Colonic mucosal polar metabolites in conventional mice immediately after acute restraint stress

Conventional adult male C57BL/6J mice were restrained in a ventilated 50 mL tube for 15 minutes and culled straight away, then compared with unstressed mice. Colonic mucosal scrapings were profiled by untargeted reversed-phase LC-MS in positive ion mode. The study asks whether a brief psychological stressor rapidly alters gut metabolites.

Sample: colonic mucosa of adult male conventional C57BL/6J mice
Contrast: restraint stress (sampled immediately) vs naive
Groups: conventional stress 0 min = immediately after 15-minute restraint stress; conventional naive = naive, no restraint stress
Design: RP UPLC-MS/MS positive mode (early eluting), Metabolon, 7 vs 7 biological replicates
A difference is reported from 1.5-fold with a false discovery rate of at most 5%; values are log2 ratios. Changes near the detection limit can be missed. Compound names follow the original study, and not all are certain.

Of 239 compounds compared, none was higher and 2 lower in “conventional stress 0 min” than in “conventional naive”.

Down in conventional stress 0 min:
{"Molecule": "CAR 5:0", "Log2 ratio": -0.7}
{"Molecule": "Glutamic acid gamma-methyl ester", "Log2 ratio": -0.6}

Only two metabolites passed the test for change: valerylcarnitine (CAR 5:0) and glutamic acid gamma-methyl ester were lower right after stress, by under twofold. The methyl ester can form during methanol extraction, so its change should be read with caution.